Signal transducer and activator of transcription (STAT3), Felis catus [A0ABI7ZCK2]

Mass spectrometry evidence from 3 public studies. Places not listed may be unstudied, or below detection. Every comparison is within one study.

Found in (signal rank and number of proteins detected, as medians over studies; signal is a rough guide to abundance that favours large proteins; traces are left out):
* renal medulla  no. 890 of 2400 (1 study)
* blood serum  no. 880 of 1600 (1 study)
* skeletal muscle  no. 1200 of 2100 (1 study)
* renal cortex  no. 1500 of 2600 (1 study)